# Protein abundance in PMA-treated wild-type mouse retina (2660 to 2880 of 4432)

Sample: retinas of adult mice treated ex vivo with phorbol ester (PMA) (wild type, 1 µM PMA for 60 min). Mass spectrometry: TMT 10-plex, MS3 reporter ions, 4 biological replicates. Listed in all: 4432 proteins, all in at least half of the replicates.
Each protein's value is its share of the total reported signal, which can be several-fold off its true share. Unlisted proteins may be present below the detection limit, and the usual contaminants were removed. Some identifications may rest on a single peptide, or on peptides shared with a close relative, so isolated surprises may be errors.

| rank | gene | protein | amount (ppm) |
| --- | --- | --- | --- |
| 2660 | Lama5 | Laminin subunit alpha-5 | 15 |
| 2661 | Fxn | Frataxin, mitochondrial | 15 |
| 2662 | Ddx24 | ATP-dependent RNA helicase DDX24 | 15 |
| 2663 | Rgs6 | Regulator of G-protein signaling 6 | 15 |
| 2664 | Hcn4 | Potassium/sodium hyperpolarization-activated cyclic nucleotide-gated channel 4 | 15 |
| 2665 | Tdrd5 | Tudor domain-containing protein 5 | 15 |
| 2666 | Cys1 | Cystin-1 | 15 |
| 2667 | Txnrd1 | Thioredoxin reductase 1, cytoplasmic | 15 |
| 2668 | Pcca | Propionyl-CoA carboxylase alpha chain, mitochondrial | 15 |
| 2669 | Mier1 | Mesoderm induction early response protein 1 | 15 |
| 2670 | Wdfy3 | WD repeat and FYVE domain-containing protein 3 | 15 |
| 2671 | Cbx6 | Chromobox protein homolog 6 | 15 |
| 2672 | Trmt5 | tRNA (guanine(37)-N(1))-methyltransferase | 15 |
| 2673 | Cactin | Splicing factor Cactin | 15 |
| 2674 | Slc1a3 | Excitatory amino acid transporter 1 | 15 |
| 2675 | Zrsr2-ps1 | U2 small nuclear ribonucleoprotein auxiliary factor 35 kDa subunit-related protein 2-like | 15 |
| 2676 | Letm2 | LETM1 domain-containing protein LETM2, mitochondrial | 15 |
| 2677 | Txlng | Gamma-taxilin | 15 |
| 2678 | Cx3cl1 | Fractalkine | 15 |
| 2679 | Eif3e | Eukaryotic translation initiation factor 3 subunit E | 15 |
| 2680 | Syn3 | Synapsin-3 | 15 |
| 2681 | Nup50 | Nuclear pore complex protein Nup50 | 15 |
| 2682 | Ppp1r3f | Protein phosphatase 1 regulatory subunit 3F | 15 |
| 2683 | Slc30a1 | Proton-coupled zinc antiporter SLC30A1 | 15 |
| 2684 | Tox | Thymocyte selection-associated high mobility group box protein TOX | 15 |
| 2685 | Znf622 | Cytoplasmic 60S subunit biogenesis factor ZNF622 | 15 |
| 2686 | Mff | Mitochondrial fission factor | 15 |
| 2687 | Dis3l2 | DIS3-like exonuclease 2 | 15 |
| 2688 | Ap1b1 | AP-1 complex subunit beta-1 | 15 |
| 2689 | Hars1 | Histidine--tRNA ligase, cytoplasmic | 15 |
| 2690 | Kdm1a | Lysine-specific histone demethylase 1A | 15 |
| 2691 | Prpsap1 | Phosphoribosyl pyrophosphate synthase-associated protein 1 | 15 |
| 2692 | Apoo | MICOS complex subunit Mic26 | 15 |
| 2693 | Ppp1ca | Serine/threonine-protein phosphatase PP1-alpha catalytic subunit | 15 |
| 2694 | Msl2 | E3 ubiquitin-protein ligase MSL2 | 15 |
| 2695 | Znf771 | Zinc finger protein 771 | 14 |
| 2696 | Smarcc1 | SWI/SNF complex subunit SMARCC1 | 14 |
| 2697 | Meaf6 | Chromatin modification-related protein MEAF6 | 14 |
| 2698 | Tm9sf2 | Transmembrane 9 superfamily member 2 | 14 |
| 2699 | Papola | Poly(A) polymerase alpha | 14 |
| 2700 | Lmtk3 | Serine/threonine-protein kinase LMTK3 | 14 |
| 2701 | Bod1 | Biorientation of chromosomes in cell division protein 1 | 14 |
| 2702 | Nfya | Nuclear transcription factor Y subunit alpha | 14 |
| 2703 | Rilpl1 | RILP-like protein 1 | 14 |
| 2704 | Mettl3 | N(6)-adenosine-methyltransferase catalytic subunit METTL3 | 14 |
| 2705 | Tpm2 | Tropomyosin beta chain | 14 |
| 2706 | Plxna1 | Plexin-A1 | 14 |
| 2707 | Thoc7 | THO complex subunit 7 homolog | 14 |
| 2708 | Nup88 | Nuclear pore complex protein Nup88 | 14 |
| 2709 | Mpdz | Multiple PDZ domain protein | 14 |
| 2710 | Ppp1r17 | Protein phosphatase 1 regulatory subunit 17 | 14 |
| 2711 | Vps37a | Vacuolar protein sorting-associated protein 37A | 14 |
| 2712 | Emc7 | Endoplasmic reticulum membrane protein complex subunit 7 | 14 |
| 2713 | Cuta | Protein CutA | 14 |
| 2714 | Tmcc1 | Transmembrane and coiled-coil domains protein 1 | 14 |
| 2715 | Wwox | WW domain-containing oxidoreductase | 14 |
| 2716 | Snapin | SNARE-associated protein Snapin | 14 |
| 2717 | Atcay | Caytaxin | 14 |
| 2718 | Cyp8b1 | 7-alpha-hydroxycholest-4-en-3-one 12-alpha-hydroxylase | 14 |
| 2719 | Nadk2 | NAD kinase 2, mitochondrial | 14 |
| 2720 | Supv3l1 | ATP-dependent RNA helicase SUPV3L1, mitochondrial | 14 |
| 2721 | Srgap1 | SLIT-ROBO Rho GTPase-activating protein 1 | 14 |
| 2722 | Arhgdia | Rho GDP-dissociation inhibitor 1 | 14 |
| 2723 | Tasp1 | Threonine aspartase 1 | 14 |
| 2724 | Ddb1 | DNA damage-binding protein 1 | 14 |
| 2725 | Nhlrc1 | E3 ubiquitin-protein ligase NHLRC1 | 14 |
| 2726 | Ggps1 | Geranylgeranyl pyrophosphate synthase | 14 |
| 2727 | Fga | Fibrinogen alpha chain | 14 |
| 2728 | Pitpnm2 | Membrane-associated phosphatidylinositol transfer protein 2 | 14 |
| 2729 | Reep5 | Receptor expression-enhancing protein 5 | 14 |
| 2730 | Abi2 | Abl interactor 2 | 14 |
| 2731 | Anxa6 | Annexin A6 | 14 |
| 2732 | Stat5b | Signal transducer and activator of transcription 5B | 14 |
| 2733 | Pitpna | Phosphatidylinositol transfer protein alpha isoform | 14 |
| 2734 | Syap1 | Synapse-associated protein 1 | 14 |
| 2735 | Hsd17b4 | Peroxisomal multifunctional enzyme type 2 | 14 |
| 2736 | Actbl2 | Beta-actin-like protein 2 | 14 |
| 2737 | Znhit3 | Zinc finger HIT domain-containing protein 3 | 14 |
| 2738 | Supt4h1b | Transcription elongation factor SPT4-B | 14 |
| 2739 | Syngr3 | Synaptogyrin-3 | 14 |
| 2740 | Ggt7 | Glutathione hydrolase 7 | 14 |
| 2741 | Strbp | Spermatid perinuclear RNA-binding protein | 13 |
| 2742 | Adgrl1 | Adhesion G protein-coupled receptor L1 | 13 |
| 2743 | Srpra | Signal recognition particle receptor subunit alpha | 13 |
| 2744 | Tsfm | Elongation factor Ts, mitochondrial | 13 |
| 2745 | Bloc1s3 | Biogenesis of lysosome-related organelles complex 1 subunit 3 | 13 |
| 2746 | Mycbp | c-Myc-binding protein | 13 |
| 2747 | Rab11fip2 | Rab11 family-interacting protein 2 | 13 |
| 2748 | Traf3 | TNF receptor-associated factor 3 | 13 |
| 2749 | Aif1l | Allograft inflammatory factor 1-like | 13 |
| 2750 | Rpf2 | Ribosome production factor 2 homolog | 13 |
| 2751 | Rabep1 | Rab GTPase-binding effector protein 1 | 13 |
| 2752 | Faf1 | FAS-associated factor 1 | 13 |
| 2753 | Rabgap1 | Rab GTPase-activating protein 1 | 13 |
| 2754 | Psmb1 | Proteasome subunit beta type-1 | 13 |
| 2755 | Sacm1l | Phosphatidylinositol-3-phosphatase SAC1 | 13 |
| 2756 | Ring1 | E3 ubiquitin-protein ligase RING1 | 13 |
| 2757 | Ncln | BOS complex subunit NCLN | 13 |
| 2758 | Kiaa0753 | Protein moonraker | 13 |
| 2759 | Gulo | L-gulonolactone oxidase | 13 |
| 2760 | Gatc | Glutamyl-tRNA(Gln) amidotransferase subunit C, mitochondrial | 13 |
| 2761 | Ankle2 | Ankyrin repeat and LEM domain-containing protein 2 | 13 |
| 2762 | Nifk | MKI67 FHA domain-interacting nucleolar phosphoprotein | 13 |
| 2763 | Carhsp1 | Calcium-regulated heat stable protein 1 | 13 |
| 2764 | Homer2 | Homer protein homolog 2 | 13 |
| 2765 | Ehmt2 | Histone-lysine N-methyltransferase EHMT2 | 13 |
| 2766 | Ehbp1 | EH domain-binding protein 1 | 13 |
| 2767 | Rcor3 | REST corepressor 3 | 13 |
| 2768 | Nampt | Nicotinamide phosphoribosyltransferase | 13 |
| 2769 | Hira | Protein HIRA | 13 |
| 2770 | Supt6h | Transcription elongation factor SPT6 | 13 |
| 2771 | Rabac1 | Prenylated Rab acceptor protein 1 | 13 |
| 2772 | Hebp1 | Heme-binding protein 1 | 13 |
| 2773 | Esrrb | Steroid hormone receptor ERR2 | 13 |
| 2774 | Hpca | Neuron-specific calcium-binding protein hippocalcin | 13 |
| 2775 | Cacna2d1 | Voltage-dependent calcium channel subunit alpha-2/delta-1 | 13 |
| 2776 | Creb3l1 | Cyclic AMP-responsive element-binding protein 3-like protein 1 | 13 |
| 2777 | Aff4 | AF4/FMR2 family member 4 | 13 |
| 2778 | Bcl2l13 | Bcl-2-like protein 13 | 13 |
| 2779 | Arpc1b | Actin-related protein 2/3 complex subunit 1B | 13 |
| 2780 | Rtf2 | Replication termination factor 2 | 13 |
| 2781 | Snph | Syntaphilin | 13 |
| 2782 | Ncdn | Neurochondrin | 13 |
| 2783 | Hip1 | Huntingtin-interacting protein 1 | 13 |
| 2784 | Pmm1 | Phosphomannomutase 1 | 13 |
| 2785 | Dgat1 | Diacylglycerol O-acyltransferase 1 | 13 |
| 2786 | Psmf1 | Proteasome inhibitor PI31 subunit | 13 |
| 2787 | Dcaf8 | DDB1- and CUL4-associated factor 8 | 13 |
| 2788 | Agfg1 | Arf-GAP domain and FG repeat-containing protein 1 | 13 |
| 2789 | Tmem9b | Transmembrane protein 9B | 13 |
| 2790 | Arhgap44 | Rho GTPase-activating protein 44 | 13 |
| 2791 | Nlgn3 | Neuroligin-3 | 13 |
| 2792 | Tbl2 | Transducin beta-like protein 2 | 13 |
| 2793 | Them4 | Acyl-coenzyme A thioesterase THEM4 | 13 |
| 2794 | Synpo2 | Synaptopodin-2 | 13 |
| 2795 | Otoa | Otoancorin | 13 |
| 2796 | Mtmr3 | Phosphatidylinositol-3,5-bisphosphate 3-phosphatase MTMR3 | 13 |
| 2797 | Zdhhc5 | Palmitoyltransferase ZDHHC5 | 13 |
| 2798 | Psmb4 | Proteasome subunit beta type-4 | 13 |
| 2799 | Idh2 | Isocitrate dehydrogenase [NADP], mitochondrial | 13 |
| 2800 | Agpat1 | 1-acyl-sn-glycerol-3-phosphate acyltransferase alpha | 13 |
| 2801 | Uqcc2 | Ubiquinol-cytochrome c reductase complex assembly factor 2 | 13 |
| 2802 | Mindy2 | Ubiquitin carboxyl-terminal hydrolase MINDY-2 | 13 |
| 2803 | Wdr13 | WD repeat-containing protein 13 | 13 |
| 2804 | M6pr | Cation-dependent mannose-6-phosphate receptor | 13 |
| 2805 | Jade2 | E3 ubiquitin-protein ligase Jade-2 | 12 |
| 2806 | Sp2 | Transcription factor Sp2 | 12 |
| 2807 | Mtap | S-methyl-5'-thioadenosine phosphorylase | 12 |
| 2808 | Q8C3W1 | Uncharacterized protein C1orf198 homolog | 12 |
| 2809 | Ptgr3 | Prostaglandin reductase-3 | 12 |
| 2810 | Ivd | Isovaleryl-CoA dehydrogenase, mitochondrial | 12 |
| 2811 | Prkar2b | cAMP-dependent protein kinase type II-beta regulatory subunit | 12 |
| 2812 | Smpd3 | Sphingomyelin phosphodiesterase 3 | 12 |
| 2813 | Cul1 | Cullin-1 | 12 |
| 2814 | Fan1 | Fanconi-associated nuclease 1 | 12 |
| 2815 | Vti1b | Vesicle transport through interaction with t-SNAREs homolog 1B | 12 |
| 2816 | Sp3 | Transcription factor Sp3 | 12 |
| 2817 | Mettl16 | RNA N(6)-adenosine-methyltransferase METTL16 | 12 |
| 2818 | Fnbp1 | Formin-binding protein 1 | 12 |
| 2819 | Wdr76 | WD repeat-containing protein 76 | 12 |
| 2820 | Blvra | Biliverdin reductase A | 12 |
| 2821 | Ctdspl2 | CTD small phosphatase-like protein 2 | 12 |
| 2822 | Cmpk2 | UMP-CMP kinase 2, mitochondrial | 12 |
| 2823 | Isg20l2 | Interferon-stimulated 20 kDa exonuclease-like 2 | 12 |
| 2824 | Mtor | Serine/threonine-protein kinase mTOR | 12 |
| 2825 | Nudcd2 | NudC domain-containing protein 2 | 12 |
| 2826 | Eif5 | Eukaryotic translation initiation factor 5 | 12 |
| 2827 | Sh3pxd2b | SH3 and PX domain-containing protein 2B | 12 |
| 2828 | Map4k3 | Mitogen-activated protein kinase kinase kinase kinase 3 | 12 |
| 2829 | Begain | Brain-enriched guanylate kinase-associated protein | 12 |
| 2830 | Mafg | Transcription factor MafG | 12 |
| 2831 | Cavin2 | Caveolae-associated protein 2 | 12 |
| 2832 | Rptor | Regulatory-associated protein of mTOR | 12 |
| 2833 | Cdc42bpa | Serine/threonine-protein kinase MRCK alpha | 12 |
| 2834 | Parn | Poly(A)-specific ribonuclease PARN | 12 |
| 2835 | Gsto1 | Glutathione S-transferase omega-1 | 12 |
| 2836 | Hypk | Huntingtin-interacting protein K | 12 |
| 2837 | Taf9 | Transcription initiation factor TFIID subunit 9 | 12 |
| 2838 | Uchl3 | Ubiquitin carboxyl-terminal hydrolase isozyme L3 | 12 |
| 2839 | Arhgef10l | Rho guanine nucleotide exchange factor 10-like protein | 12 |
| 2840 | Anks1a | Ankyrin repeat and SAM domain-containing protein 1A | 12 |
| 2841 | Msl1 | Male-specific lethal 1 homolog | 12 |
| 2842 | Taf3 | Transcription initiation factor TFIID subunit 3 | 12 |
| 2843 | Ubl7 | Ubiquitin-like protein 7 | 12 |
| 2844 | Prkce | Protein kinase C epsilon type | 12 |
| 2845 | Rnf126 | E3 ubiquitin-protein ligase RNF126 | 12 |
| 2846 | Rbpms | RNA-binding protein with multiple splicing | 12 |
| 2847 | Hexb | Beta-hexosaminidase subunit beta | 12 |
| 2848 | Abhd16a | Phosphatidylserine lipase ABHD16A | 12 |
| 2849 | Pcbp4 | Poly(rC)-binding protein 4 | 12 |
| 2850 | Dhdh | Trans-1,2-dihydrobenzene-1,2-diol dehydrogenase | 12 |
| 2851 | Rab11fip5 | Rab11 family-interacting protein 5 | 12 |
| 2852 | Anxa7 | Annexin A7 | 12 |
| 2853 | Sin3b | Paired amphipathic helix protein Sin3b | 12 |
| 2854 | Leng8 | Leukocyte receptor cluster member 8 homolog | 12 |
| 2855 | Adam10 | Disintegrin and metalloproteinase domain-containing protein 10 | 12 |
| 2856 | Cars1 | Cysteine--tRNA ligase, cytoplasmic | 12 |
| 2857 | Gga1 | ADP-ribosylation factor-binding protein GGA1 | 12 |
| 2858 | Lca5 | Lebercilin | 12 |
| 2859 | Kcnh1 | Voltage-gated delayed rectifier potassium channel KCNH1 | 12 |
| 2860 | Cep43 | Centrosomal protein 43 | 12 |
| 2861 | Plpp7 | Inactive phospholipid phosphatase 7 | 12 |
| 2862 | Cxxc1 | CXXC-type zinc finger protein 1 | 12 |
| 2863 | Mrpl20 | Large ribosomal subunit protein bL20m | 12 |
| 2864 | Foxk2 | Forkhead box protein K2 | 11 |
| 2865 | Gaa | Lysosomal alpha-glucosidase | 11 |
| 2866 | Fn3k | Fructosamine-3-kinase | 11 |
| 2867 | Pptc7 | Protein phosphatase PTC7 homolog | 11 |
| 2868 | Suox | Sulfite oxidase, mitochondrial | 11 |
| 2869 | Notch1 | Neurogenic locus notch homolog protein 1 | 11 |
| 2870 | Ano8 | Anoctamin-8 | 11 |
| 2871 | Asap2 | Arf-GAP with SH3 domain, ANK repeat and PH domain-containing protein 2 | 11 |
| 2872 | Cux1 | Homeobox protein cut-like 1 | 11 |
| 2873 | Rab14 | Ras-related protein Rab-14 | 11 |
| 2874 | Aldh1l1 | Cytosolic 10-formyltetrahydrofolate dehydrogenase | 11 |
| 2875 | Mdp1 | Magnesium-dependent phosphatase 1 | 11 |
| 2876 | Dusp28 | Dual specificity phosphatase 28 | 11 |
| 2877 | Arpc5l | Actin-related protein 2/3 complex subunit 5-like protein | 11 |
| 2878 | Gk | Glycerol kinase | 11 |
| 2879 | Grcc10 | Protein C10 | 11 |
| 2880 | Aldh3a2 | Aldehyde dehydrogenase family 3 member A2 | 11 |